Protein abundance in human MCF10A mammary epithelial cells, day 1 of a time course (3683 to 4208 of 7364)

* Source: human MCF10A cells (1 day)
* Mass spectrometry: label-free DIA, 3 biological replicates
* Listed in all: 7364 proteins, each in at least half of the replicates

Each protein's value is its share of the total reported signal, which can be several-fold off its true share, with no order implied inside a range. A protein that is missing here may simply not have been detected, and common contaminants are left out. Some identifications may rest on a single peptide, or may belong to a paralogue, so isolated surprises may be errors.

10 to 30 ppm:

| gene | description |
| --- | --- |
| A0A0B4J2A0 | FGGY_N domain-containing protein |
| AAR2 | Protein AAR2 homolog |
| ABCG2 | Broad substrate specificity ATP-binding cassette transporter ABCG2 |
| ABLIM1 | Actin-binding LIM protein 1 |
| ABRAXAS2 | BRISC complex subunit Abraxas 2 |
| ACADS | Short-chain specific acyl-CoA dehydrogenase, mitochondrial |
| ACP2 | Lysosomal acid phosphatase |
| ACYP1 | Acylphosphatase-1 |
| AIFM2 | Ferroptosis suppressor protein 1 |
| ALDH4A1 | Delta-1-pyrroline-5-carboxylate dehydrogenase, mitochondrial |
| ALG14 | UDP-N-acetylglucosamine transferase subunit ALG14 |
| ALKBH5 | RNA demethylase ALKBH5 |
| ANKRD52 | Serine/threonine-protein phosphatase 6 regulatory ankyrin repeat subunit C |
| ARGLU1 | Arginine and glutamate-rich protein 1 |
| ARHGAP5 | Rho GTPase-activating protein 5 |
| ARMC1 | Armadillo repeat-containing protein 1 |
| ARRDC1 | Arrestin domain-containing protein 1 |
| ASPSCR1 | Tether containing UBX domain for GLUT4 |
| ATG2B | Autophagy-related protein 2 homolog B |
| ATG4B | Cysteine protease ATG4B |
| AURKB | Aurora kinase B |
| BABAM1 | BRISC and BRCA1-A complex member 1 |
| BPTF | Nucleosome-remodeling factor subunit BPTF |
| BRI3BP | BRI3-binding protein |
| BRIP1 | Fanconi anemia group J protein |
| BRK1 | Protein BRICK1 |
| C12orf57 | Protein C10 |
| C9orf78 | Splicing factor C9orf78 |
| CANT1 | Soluble calcium-activated nucleotidase 1 |
| CARD9 | Caspase recruitment domain-containing protein 9 |
| CASP6 | Caspase-6 |
| CBX1 | Chromobox protein homolog 1 |
| CBX8 | Chromobox protein homolog 8 |
| CCDC137 | Coiled-coil domain-containing protein 137 |
| CCDC25 | Coiled-coil domain-containing protein 25 |
| CCDC51 | Mitochondrial potassium channel |
| CD63 | CD63 antigen |
| CD82 | CD82 antigen |
| CDIPT | CDP-diacylglycerol--inositol 3-phosphatidyltransferase |
| CDK12 | Cyclin-dependent kinase 12 |
| CDKN2AIP | CDKN2A-interacting protein |
| CETN2 | Centrin-2 |
| CHAF1A | Chromatin assembly factor 1 subunit A |
| CHD2 | Chromodomain-helicase-DNA-binding protein 2 |
| CHID1 | Chitinase domain-containing protein 1 |
| CHMP1B | Charged multivesicular body protein 1b |
| CHMP2B | Charged multivesicular body protein 2b |
| CISD1 | CDGSH iron-sulfur domain-containing protein 1 |
| CKS1B | Cyclin-dependent kinases regulatory subunit 1 |
| CMSS1 | Protein CMSS1 |
| CNOT11 | CCR4-NOT transcription complex subunit 11 |
| COA4 | Cytochrome c oxidase assembly factor 4 homolog, mitochondrial |
| COL12A1 | Collagen alpha-1(XII) chain |
| COMMD2 | COMM domain-containing protein 2 |
| COMMD6 | COMM domain-containing protein 6 |
| COMMD9 | COMM domain-containing protein 9 |
| COPS7B | COP9 signalosome complex subunit 7b |
| COQ6 | Ubiquinone biosynthesis monooxygenase COQ6, mitochondrial |
| COX7C | Cytochrome c oxidase subunit 7C, mitochondrial |
| CPS1 | Carbamoyl-phosphate synthase [ammonia], mitochondrial |
| CREG1 | Protein CREG1 |
| CRIP2 | Cysteine-rich protein 2 |
| CSTF2T | Cleavage stimulation factor subunit 2 tau variant |
| CTSA | Lysosomal protective protein |
| CUSTOS | Protein CUSTOS |
| CXorf38 | Uncharacterized protein CXorf38 |
| CYP20A1 | Cytochrome P450 20A1 |
| DCAF1 | DDB1- and CUL4-associated factor 1 |
| DCAF7 | DDB1- and CUL4-associated factor 7 |
| DDX19B | ATP-dependent RNA helicase DDX19B |
| DDX55 | ATP-dependent RNA helicase DDX55 |
| DECR2 | Peroxisomal 2,4-dienoyl-CoA reductase [(3E)-enoyl-CoA-producing] |
| DEGS1 | Sphingolipid delta(4)-desaturase DES1 |
| DHFR | Dihydrofolate reductase |
| DNAJC1 | DnaJ homolog subfamily C member 1 |
| DNASE2 | Deoxyribonuclease-2-alpha |
| DOCK6 | Dedicator of cytokinesis protein 6 |
| DPF2 | Zinc finger protein ubi-d4 |
| DPH1 | 2-(3-amino-3-carboxypropyl)histidine synthase subunit 1 |
| DPP7 | Dipeptidyl peptidase 2 |
| EED | Polycomb protein EED |
| EEF1AKMT4 | EEF1A lysine methyltransferase 4 |
| ELMOD2 | ELMO domain-containing protein 2 |
| ELOVL1 | Very long chain fatty acid elongase 1 |
| EOGT | EGF domain-specific O-linked N-acetylglucosamine transferase |
| EPB41L5 | Band 4.1-like protein 5 |
| EPN2 | Epsin-2 |
| EPS8 | Epidermal growth factor receptor kinase substrate 8 |
| ERCC2 | General transcription and DNA repair factor IIH helicase subunit XPD |
| ERCC3 | General transcription and DNA repair factor IIH helicase/translocase subunit XPB |
| EXD2 | Exonuclease 3'-5' domain-containing protein 2 |
| EXOSC8 | Exosome complex component RRP43 |
| EXOSC9 | Exosome complex component RRP45 |
| FADD | FAS-associated death domain protein |
| FAHD1 | Oxaloacetate tautomerase FAHD1, mitochondrial |
| FAM177A1 | Protein FAM177A1 |
| FBXO3 | F-box only protein 3 |
| FHL2 | Four and a half LIM domains protein 2 |
| FKBP10 | Peptidyl-prolyl cis-trans isomerase FKBP10 |
| FMNL2 | Formin-like protein 2 |
| FNTB | Protein farnesyltransferase subunit beta |
| FOSL1 | Fos-related antigen 1 |
| FRG1 | Protein FRG1 |
| FXN | Frataxin, mitochondrial |
| GEMIN6 | Gem-associated protein 6 |
| GINS3 | DNA replication complex GINS protein PSF3 |
| GIT2 | ARF GTPase-activating protein GIT2 |
| GLTP | Glycolipid transfer protein |
| GNAQ | Guanine nucleotide-binding protein G(q) subunit alpha |
| GNL3L | Guanine nucleotide-binding protein-like 3-like protein |
| GOLM1 | Golgi membrane protein 1 |
| GOLPH3L | Golgi phosphoprotein 3-like |
| GOSR1 | Golgi SNAP receptor complex member 1 |
| GPATCH8 | G patch domain-containing protein 8 |
| GPR89A/GPR89B | Golgi pH regulator A |
| GPX4 | Phospholipid hydroperoxide glutathione peroxidase GPX4 |
| GRAMD4 | GRAM domain-containing protein 4 |
| GRHL2 | Grainyhead-like protein 2 homolog |
| GSDMD | Gasdermin-D |
| GTF2A1 | Transcription initiation factor IIA subunit 1 |
| GUF1 | Translation factor GUF1, mitochondrial |
| HDHD2 | Haloacid dehalogenase-like hydrolase domain-containing protein 2 |
| HELLS | Lymphoid-specific helicase |
| HIF1AN | Hypoxia-inducible factor 1-alpha inhibitor |
| HRH4 | Histamine H4 receptor |
| HSD17B7 | 3-keto-steroid reductase/17-beta-hydroxysteroid dehydrogenase 7 |
| HSPA13 | Heat shock 70 kDa protein 13 |
| IER3IP1 | Immediate early response 3-interacting protein 1 |
| IGSF3 | Immunoglobulin superfamily member 3 |
| INTS10 | Integrator complex subunit 10 |
| INTS14 | Integrator complex subunit 14 |
| INTS4 | Integrator complex subunit 4 |
| INTS5 | Integrator complex subunit 5 |
| IRAK1 | Interleukin-1 receptor-associated kinase 1 |
| IRF3 | Interferon regulatory factor 3 |
| ISG20L2 | Interferon-stimulated 20 kDa exonuclease-like 2 |
| JMJD7 | Bifunctional peptidase and (3S)-lysyl hydroxylase JMJD7 |
| KANK1 | KN motif and ankyrin repeat domain-containing protein 1 |
| KIF14 | Kinesin-like protein KIF14 |
| KIF1B | Kinesin-like protein KIF1B |
| LIN7A | Protein lin-7 homolog A |
| LPCAT4 | Lysophospholipid acyltransferase LPCAT4 |
| LPGAT1 | Acyl-CoA:lysophosphatidylglycerol acyltransferase 1 |
| LRRC14 | Leucine-rich repeat-containing protein 14 |
| LRRC57 | Leucine-rich repeat-containing protein 57 |
| LYRM7 | Complex III assembly factor LYRM7 |
| MAN1A2 | Mannosyl-oligosaccharide 1,2-alpha-mannosidase IB |
| MAN1B1 | Endoplasmic reticulum mannosyl-oligosaccharide 1,2-alpha-mannosidase |
| MBOAT7 | Membrane-bound acylglycerophosphatidylinositol O-acyltransferase MBOAT7 |
| MCL1 | Induced myeloid leukemia cell differentiation protein Mcl-1 |
| MCM3AP | Germinal-center associated nuclear protein |
| MCRS1 | Microspherule protein 1 |
| MEA1 | Male-enhanced antigen 1 |
| MED1 | Mediator of RNA polymerase II transcription subunit 1 |
| MED15 | Mediator of RNA polymerase II transcription subunit 15 |
| MED23 | Mediator of RNA polymerase II transcription subunit 23 |
| METTL26 | Methyltransferase-like 26 |
| MGME1 | Mitochondrial genome maintenance exonuclease 1 |
| MICOS13 | MICOS complex subunit MIC13 |
| MIEF1 | Mitochondrial ribosome and complex I assembly factor AltMIEF1 |
| MKRN2 | E3 ubiquitin-protein ligase makorin-2 |
| MLLT11 | Protein AF1q |
| MORF4L1 | Mortality factor 4-like protein 1 |
| MORF4L2 | Mortality factor 4-like protein 2 |
| MPC2 | Mitochondrial pyruvate carrier 2 |
| MPDU1 | Mannose-P-dolichol utilization defect 1 protein |
| MSH3 | DNA mismatch repair protein Msh3 |
| MSI2 | RNA-binding protein Musashi homolog 2 |
| MTIF2 | Translation initiation factor IF-2, mitochondrial |
| NAA30 | N-alpha-acetyltransferase 30 |
| NADSYN1 | Glutamine-dependent NAD(+) synthetase |
| NCAPG2 | Condensin-2 complex subunit G2 |
| NDUFAF7 | Protein arginine methyltransferase NDUFAF7, mitochondrial |
| NECTIN1 | Nectin-1 |
| NFXL1 | NF-X1-type zinc finger protein NFXL1 |
| NFYC | Nuclear transcription factor Y subunit gamma |
| NIT1 | Deaminated glutathione amidase |
| NKTR | NK-tumor recognition protein |
| NOM1 | Nucleolar MIF4G domain-containing protein 1 |
| NOP10 | H/ACA ribonucleoprotein complex subunit 3 |
| NT5C | 5'(3')-deoxyribonucleotidase, cytosolic type |
| NUDT1 | Oxidized purine nucleoside triphosphate hydrolase |
| NUMBL | Numb-like protein |
| OPTN | Optineurin |
| ORC5 | Origin recognition complex subunit 5 |
| ORMDL2 | ORM1-like protein 2 |
| OSBPL11 | Oxysterol-binding protein-related protein 11 |
| OSBPL2 | Oxysterol-binding protein-related protein 2 |
| OTUD7B | OTU domain-containing protein 7B |
| PAXX | Protein PAXX |
| PBXIP1 | Pre-B-cell leukemia transcription factor-interacting protein 1 |
| PDGFRB | Platelet-derived growth factor receptor beta |
| PFKFB3 | 6-phosphofructo-2-kinase/fructose-2,6-bisphosphatase 3 |
| PHF5A | PHD finger-like domain-containing protein 5A |
| PHKB | Phosphorylase b kinase regulatory subunit beta |
| PI4KB | Phosphatidylinositol 4-kinase beta |
| PIK3R2 | Phosphatidylinositol 3-kinase regulatory subunit beta |
| PLBD2 | Putative phospholipase B-like 2 |
| PLEKHA5 | Pleckstrin homology domain-containing family A member 5 |
| PML | Protein PML |
| POLA1 | DNA polymerase alpha catalytic subunit |
| POLR2I | DNA-directed RNA polymerase II subunit RPB9 |
| POM121C | Nuclear envelope pore membrane protein POM 121C |
| PPIL2 | RING-type E3 ubiquitin-protein ligase PPIL2 |
| PPM1B | Protein phosphatase 1B |
| PPP3CB | Serine/threonine-protein phosphatase 2B catalytic subunit beta isoform |
| PRIM2 | DNA primase large subunit |
| PRKCA | Protein kinase C alpha type |
| PRNP | Major prion protein |
| PRPF38B | Pre-mRNA-splicing factor 38B |
| PSME3IP1 | PSME3-interacting protein |
| PTER | N-acetyltaurine hydrolase |
| PTRH1 | Peptidyl-tRNA hydrolase |
| RAB12 | Ras-related protein Rab-12 |
| RAB22A | Ras-related protein Rab-22A |
| RAB8B | Ras-related protein Rab-8B |
| RABL3 | Rab-like protein 3 |
| RAP2B | Ras-related protein Rap-2b |
| RBBP5 | Retinoblastoma-binding protein 5 |
| RBM5 | RNA-binding protein 5 |
| RBSN | Rabenosyn-5 |
| RCOR1 | REST corepressor 1 |
| RDH14 | Retinol dehydrogenase 14 |
| RETREG3 | Reticulophagy regulator 3 |
| RICTOR | Rapamycin-insensitive companion of mTOR |
| RIDA | 2-iminobutanoate/2-iminopropanoate deaminase |
| RILPL1 | RILP-like protein 1 |
| RNASEH2A | Ribonuclease H2 subunit A |
| RNF14 | E3 ubiquitin-protein ligase RNF14 |
| RNMT | mRNA cap guanine-N(7) methyltransferase |
| RPF1 | Ribosome production factor 1 |
| RPS19BP1 | Active regulator of SIRT1 |
| RPTOR | Regulatory-associated protein of mTOR |
| RRAS | Ras-related protein R-Ras |
| RSF1 | Remodeling and spacing factor 1 |
| RTL8C | Retrotransposon Gag-like protein 8C |
| RTN4 | Reticulon |
| RWDD1 | RWD domain-containing protein 1 |
| RWDD4 | RWD domain-containing protein 4 |
| S100A4 | Protein S100-A4 |
| SAAL1 | Protein SAAL1 |
| SBF1 | Myotubularin-related protein 5 |
| SCAF4 | SR-related and CTD-associated factor 4 |
| SCFD2 | Sec1 family domain-containing protein 2 |
| SCRN3 | Secernin-3 |
| SDC4 | Syndecan-4 |
| SDE2 | Splicing regulator SDE2 |
| SELENOI | Ethanolaminephosphotransferase 1 |
| SELENOT | Thioredoxin reductase-like selenoprotein T |
| SF3B5 | Splicing factor 3B subunit 5 |
| SFXN4 | Sideroflexin-4 |
| SH2D2A | SH2 domain-containing protein 2A |
| SLC12A7 | Solute carrier family 12 member 7 |
| SLC29A1 | Equilibrative nucleoside transporter 1 |
| SLFN5 | Schlafen family member 5 |
| SMAP2 | Stromal membrane-associated protein 2 |
| SMURF1 | E3 ubiquitin-protein ligase SMURF1 |
| SNCG | Gamma-synuclein |
| SPAG1 | Sperm-associated antigen 1 |
| SRCAP | Helicase SRCAP |
| SRGAP2 | SLIT-ROBO Rho GTPase-activating protein 2 |
| ST14 | Suppressor of tumorigenicity 14 protein |
| STAT5B | Signal transducer and activator of transcription 5B |
| STAU2 | Double-stranded RNA-binding protein Staufen homolog 2 |
| STK38 | Serine/threonine-protein kinase 38 |
| STRBP | Spermatid perinuclear RNA-binding protein |
| STX18 | Syntaxin-18 |
| SURF2 | Surfeit locus protein 2 |
| SVIL | Supervillin |
| TAP2 | Antigen peptide transporter 2 |
| TAPBP | Tapasin |
| TBC1D23 | TBC1 domain family member 23 |
| TERF2IP | Telomeric repeat-binding factor 2-interacting protein 1 |
| TGFBR2 | TGF-beta receptor type-2 |
| THYN1 | Thymocyte nuclear protein 1 |
| TIMM10 | Mitochondrial import inner membrane translocase subunit Tim10 |
| TIMM29 | Mitochondrial import inner membrane translocase subunit Tim29 |
| TJP3 | Tight junction protein ZO-3 |
| TMBIM1 | Protein lifeguard 3 |
| TMEM126A | Transmembrane protein 126A |
| TMEM168 | Transmembrane protein 168 |
| TMEM205 | Transmembrane protein 205 |
| TMEM70 | Transmembrane protein 70, mitochondrial |
| TNFRSF10A | Tumor necrosis factor receptor superfamily member 10A |
| TNS3 | Tensin-3 |
| TOE1 | Target of EGR1 protein 1 |
| TOM1L2 | TOM1-like protein 2 |
| TOMM20 | Mitochondrial import receptor subunit TOM20 homolog |
| TOX4 | TOX high mobility group box family member 4 |
| TP53RK | EKC/KEOPS complex subunit TP53RK |
| TRAM1 | Translocating chain-associated membrane protein 1 |
| TRAPPC1 | Trafficking protein particle complex subunit 1 |
| TRAPPC12 | Trafficking protein particle complex subunit 12 |
| TRIM32 | E3 ubiquitin-protein ligase TRIM32 |
| TRIR | Telomerase RNA component interacting RNase |
| TSSC4 | U5 small nuclear ribonucleoprotein TSSC4 |
| TTC19 | Tetratricopeptide repeat protein 19, mitochondrial |
| TTC38 | Tetratricopeptide repeat protein 38 |
| TTF2 | Transcription termination factor 2 |
| TTI1 | TELO2-interacting protein 1 homolog |
| TUBGCP4 | Gamma-tubulin complex component 4 |
| TXN2 | Thioredoxin, mitochondrial |
| UACA | Uveal autoantigen with coiled-coil domains and ankyrin repeats |
| UBE2G1 | Ubiquitin-conjugating enzyme E2 G1 |
| UBXN6 | UBX domain-containing protein 6 |
| URM1 | Ubiquitin-related modifier 1 |
| USP19 | Ubiquitin carboxyl-terminal hydrolase 19 |
| UXS1 | UDP-glucuronic acid decarboxylase 1 |
| VANGL1 | Vang-like protein 1 |
| VARS2 | Valine--tRNA ligase, mitochondrial |
| VPS35L | VPS35 endosomal protein-sorting factor-like |
| VPS36 | Vacuolar protein-sorting-associated protein 36 |
| VPS37A | Vacuolar protein sorting-associated protein 37A |
| VPS37B | Vacuolar protein sorting-associated protein 37B |
| VRK2 | Serine/threonine-protein kinase VRK2 |
| WARS2 | Tryptophan--tRNA ligase, mitochondrial |
| WDR4 | tRNA (guanine-N(7)-)-methyltransferase non-catalytic subunit WDR4 |
| WFS1 | Wolframin |
| YIF1A | Protein YIF1A |
| YIPF3 | Protein YIPF3 |
| ZC3HC1 | Zinc finger C3HC-type protein 1 |

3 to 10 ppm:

| gene | protein name |
| --- | --- |
| ABCB8 | Mitochondrial potassium channel ATP-binding subunit |
| ADD2 | Beta-adducin |
| AGPAT3 | 1-acyl-sn-glycerol-3-phosphate acyltransferase gamma |
| ALOX15B | Polyunsaturated fatty acid lipoxygenase ALOX15B |
| ALPP | Alkaline phosphatase, placental type |
| AMFR | E3 ubiquitin-protein ligase AMFR |
| ANAPC2 | Anaphase-promoting complex subunit 2 |
| ANKRD28 | Serine/threonine-protein phosphatase 6 regulatory ankyrin repeat subunit A |
| AP4M1 | AP-4 complex subunit mu-1 |
| ARF1 | ADP-ribosylation factor 1 |
| ARMC5 | Armadillo repeat-containing protein 5 |
| ARMH3 | Armadillo-like helical domain-containing protein 3 |
| ASH2L | Set1/Ash2 histone methyltransferase complex subunit ASH2 |
| ASMTL | Probable bifunctional dTTP/UTP pyrophosphatase/methyltransferase protein |
| ATG101 | Autophagy-related protein 101 |
| ATG5 | Autophagy protein 5 |
| BACC1 | BPTF-associated chromatin complex component 1 |
| BAK1 | Bcl-2 homologous antagonist/killer |
| BCL10 | B-cell lymphoma/leukemia 10 |
| BOD1 | Biorientation of chromosomes in cell division protein 1 |
| BRCC3 | Lys-63-specific deubiquitinase BRCC36 |
| C1orf122 | Uncharacterized protein C1orf122 |
| C1orf50 | Uncharacterized protein C1orf50 |
| CA13 | Carbonic anhydrase 13 |
| CAMSAP3 | Calmodulin-regulated spectrin-associated protein 3 |
| CERT1 | Ceramide transfer protein |
| CES1 | Liver carboxylesterase 1 |
| CHM | Rab proteins geranylgeranyltransferase component A 1 |
| CHMP4C | Charged multivesicular body protein 4c |
| CNOT10 | CCR4-NOT transcription complex subunit 10 |
| CNOT7 | CCR4-NOT transcription complex subunit 7 |
| COIL | Coilin |
| COL6A1 | Collagen alpha-1(VI) chain |
| CP | Ceruloplasmin |
| CPEB4 | Cytoplasmic polyadenylation element-binding protein 4 |
| CRELD2 | Protein disulfide isomerase CRELD2 |
| CST3 | Cystatin-C |
| CUTC | Copper homeostasis protein cutC homolog |
| DENND4C | DENN domain-containing protein 4C |
| DIAPH2 | Protein diaphanous homolog 2 |
| DMXL1 | DmX-like protein 1 |
| DNAJB4 | DnaJ homolog subfamily B member 4 |
| DNLZ | DNL-type zinc finger protein |
| DPCD | Protein DPCD |
| DTX3L | E3 ubiquitin-protein ligase DTX3L |
| EEF2K | Eukaryotic elongation factor 2 kinase |
| ENDOD1 | Endonuclease domain-containing 1 protein |
| EP300 | Histone acetyltransferase p300 |
| EPB41 | Protein 4.1 |
| ERBIN | Erbin |
| ERLEC1 | Endoplasmic reticulum lectin 1 |
| FAM107B | Protein FAM107B |
| FBXO7 | F-box only protein 7 |
| FLYWCH2 | FLYWCH family member 2 |
| FNDC3A | Fibronectin type-III domain-containing protein 3A |
| FNDC3B | Fibronectin type III domain-containing protein 3B |
| FOCAD | Focadhesin |
| GAN | Gigaxonin |
| GGPS1 | Geranylgeranyl pyrophosphate synthase |
| GNB4 | Guanine nucleotide-binding protein subunit beta-4 |
| GNPDA2 | Glucosamine-6-phosphate deaminase 2 |
| GON7 | EKC/KEOPS complex subunit GON7 |
| GPT2 | Alanine aminotransferase 2 |
| GSKIP | GSK3B-interacting protein |
| GTF2E2 | Transcription initiation factor IIE subunit beta |
| GTF2H1 | General transcription factor IIH subunit 1 |
| GTF2H4 | General transcription factor IIH subunit 4 |
| HDHD3 | Haloacid dehalogenase-like hydrolase domain-containing protein 3 |
| HIGD2A | HIG1 domain family member 2A, mitochondrial |
| HINT2 | Adenosine 5'-monophosphoramidase HINT2 |
| HMGA2 | High mobility group protein HMGI-C |
| HMGN5 | High mobility group nucleosome-binding domain-containing protein 5 |
| HPS6 | BLOC-2 complex member HPS6 |
| HSD17B11 | Estradiol 17-beta-dehydrogenase 11 |
| IFITM3 | Interferon-induced transmembrane protein 3 |
| IFRD2 | Interferon-related developmental regulator 2 |
| IFT25 | Intraflagellar transport protein 25 homolog |
| IFT27 | Intraflagellar transport protein 27 homolog |
| INPP1 | Inositol polyphosphate 1-phosphatase |
| INTS6 | Integrator complex subunit 6 |
| IQGAP3 | Ras GTPase-activating-like protein IQGAP3 |
| ISCA2 | Iron-sulfur cluster assembly 2 homolog, mitochondrial |
| ISOC2 | Isochorismatase domain-containing protein 2 |
| KIAA2013 | Uncharacterized protein KIAA2013 |
| KIF20A | Kinesin-like protein KIF20A |
| KLC4 | Kinesin light chain 4 |
| LACTB2 | Endoribonuclease LACTB2 |
| LDLRAP1 | Low density lipoprotein receptor adapter protein 1 |
| LMO7 | LIM domain only protein 7 |
| LONP2 | Lon protease homolog 2, peroxisomal |
| LRATD2 | Protein LRATD2 |
| LRCH3 | DISP complex protein LRCH3 |
| LRRC1 | Leucine-rich repeat-containing protein 1 |
| LYRM4 | LYR motif-containing protein 4 |
| LYSMD2 | LysM and putative peptidoglycan-binding domain-containing protein 2 |
| MAPK1IP1L | MAPK-interacting and spindle-stabilizing protein-like |
| MED30 | Mediator of RNA polymerase II transcription subunit 30 |
| MELTF | Melanotransferrin |
| METTL5 | rRNA N(6)-adenosine-methyltransferase METTL5 |
| MFN1 | Mitofusin-1 |
| MGAT2 | Alpha-1,6-mannosyl-glycoprotein 2-beta-N-acetylglucosaminyltransferase |
| MGLL | Monoglyceride lipase |
| MICAL2 | [F-actin]-monooxygenase MICAL2 |
| MMTAG2 | Multiple myeloma tumor-associated protein 2 |
| MOCS3 | Adenylyltransferase and sulfurtransferase MOCS3 |
| MPI | Mannose-6-phosphate isomerase |
| MPZL2 | Myelin protein zero-like protein 2 |
| MRPL10 | Large ribosomal subunit protein uL10m |
| MRPL57 | Large ribosomal subunit protein mL63 |
| MT-ND1 | NADH-ubiquinone oxidoreductase chain 1 |
| MTA3 | Metastasis-associated protein MTA3 |
| MTMR12 | Myotubularin-related protein 12 |
| MTMR9 | Myotubularin-related protein 9 |
| MVB12A | Multivesicular body subunit 12A |
| NDUFA7 | NADH dehydrogenase [ubiquinone] 1 alpha subcomplex subunit 7 |
| NFIB | Nuclear factor 1 |
| NOL3 | Nucleolar protein 3 |
| NRP1 | Neuropilin-1 |
| NSD2 | Histone-lysine N-methyltransferase NSD2 |
| NT5DC3 | 5'-nucleotidase domain-containing protein 3 |
| NUBP1 | Cytosolic Fe-S cluster assembly factor NUBP1 |
| OSBPL5 | Oxysterol-binding protein-related protein 5 |
| OTUD4 | OTU domain-containing protein 4 |
| OTUD6B | Deubiquitinase OTUD6B |
| OVCA2 | Esterase OVCA2 |
| P3H2 | Prolyl 3-hydroxylase 2 |
| PAFAH2 | Platelet-activating factor acetylhydrolase 2, cytoplasmic |
| PANK3 | Pantothenate kinase 3 |
| PATL1 | Protein PAT1 homolog 1 |
| PAXBP1 | PAX3- and PAX7-binding protein 1 |
| PDE4DIP | Myomegalin |
| PIGT | GPI-anchor transamidase component PIGT |
| PPIL4 | Peptidyl-prolyl cis-trans isomerase-like 4 |
| PPIP5K2 | Inositol hexakisphosphate and diphosphoinositol-pentakisphosphate kinase 2 |
| PRPF38A | Pre-mRNA-splicing factor 38A |
| PTDSS1 | Phosphatidylserine synthase 1 |
| PUDP | Pseudouridine-5'-phosphatase |
| PURB | Transcriptional regulator protein Pur-beta |
| PXDN | Peroxidasin homolog |
| RAB4A | Ras-related protein Rab-4A |
| RAB8A | Ras-related protein Rab-8A |
| RAP1A | Ras-related protein Rap-1A |
| RBFOX2 | RNA binding protein fox-1 homolog 2 |
| RBM15B | Putative RNA-binding protein 15B |
| RBM7 | RNA-binding protein 7 |
| REEP3 | Receptor expression-enhancing protein 3 |
| RING1 | E3 ubiquitin-protein ligase RING1 |
| RLIG1 | RNA ligase 1 |
| RNF2 | E3 ubiquitin-protein ligase RING2 |
| RPP38 | Ribonuclease P protein subunit p38 |
| RPUSD2 | Pseudouridylate synthase RPUSD2 |
| RRAGC | Ras-related GTP-binding protein C |
| RTN4IP1 | NAD(P)H oxidoreductase RTN4IP1, mitochondrial |
| SCAF1 | Splicing factor, arginine/serine-rich 19 |
| SDF2 | Stromal cell-derived factor 2 |
| SDHAF2 | Succinate dehydrogenase assembly factor 2, mitochondrial |
| SEC14L1 | SEC14-like protein 1 |
| SELENOH | Selenoprotein H |
| SHOC2 | Leucine-rich repeat protein SHOC-2 |
| SLC39A10 | Zinc transporter ZIP10 |
| SMAD5 | Mothers against decapentaplegic homolog 5 |
| SMAP1 | Stromal membrane-associated protein 1 |
| SMARCAL1 | SWI/SNF-related matrix-associated actin-dependent regulator of chromatin subfamily A-like protein 1 |
| SMC6 | Structural maintenance of chromosomes protein 6 |
| SNCA | Alpha-synuclein |
| SNF8 | Vacuolar-sorting protein SNF8 |
| SNRNP27 | U4/U6.U5 small nuclear ribonucleoprotein 27 kDa protein |
| SPG21 | Maspardin |
| SPRYD4 | SPRY domain-containing protein 4 |
| SPRYD7 | SPRY domain-containing protein 7 |
| SRBD1 | S1 RNA-binding domain-containing protein 1 |
| SSNA1 | Microtubule nucleation factor SSNA1 |
| SSU72 | RNA polymerase II subunit A C-terminal domain phosphatase SSU72 |
| STARD13 | StAR-related lipid transfer protein 13 |
| TCF25 | Ribosome quality control complex subunit TCF25 |
| THG1L | Probable tRNA(His) guanylyltransferase |
| THOC5 | THO complex subunit 5 |
| TIMP3 | Metalloproteinase inhibitor 3 |
| TJAP1 | Tight junction-associated protein 1 |
| TMEM11 | Transmembrane protein 11, mitochondrial |
| TMEM30A | Cell cycle control protein 50A |
| TMEM65 | Transmembrane protein 65 |
| TMEM97 | Sigma intracellular receptor 2 |
| TNFRSF10B | Tumor necrosis factor receptor superfamily member 10B |
| TNIP1 | TNFAIP3-interacting protein 1 |
| TPRG1L | Tumor protein p63-regulated gene 1-like protein |
| TPRKB | EKC/KEOPS complex subunit TPRKB |
| TRIP4 | Activating signal cointegrator 1 |
| TSC2 | Tuberin |
| TSR3 | 18S rRNA aminocarboxypropyltransferase |
| TSTD1 | Thiosulfate:glutathione sulfurtransferase |
| TTPAL | Alpha-tocopherol transfer protein-like |
| TUSC2 | Tumor suppressor candidate 2 |
| TXNRD2 | Thioredoxin reductase 2, mitochondrial |
| UBE2G2 | Ubiquitin-conjugating enzyme E2 G2 |
| UBXN4 | UBX domain-containing protein 4 |
| ULK1 | Serine/threonine-protein kinase ULK1 |
| USP32 | Ubiquitin carboxyl-terminal hydrolase 32 |
| VTI1B | Vesicle transport through interaction with t-SNAREs homolog 1B |
| WWC3 | Protein WWC3 |
| YIPF4 | Protein YIPF4 |
| YY1 | Transcriptional repressor protein YY1 |
| ZC3H7B | Zinc finger CCCH domain-containing protein 7B |
| ZCCHC8 | Zinc finger CCHC domain-containing protein 8 |
| ZFP36L1 | mRNA decay activator protein ZFP36L1 |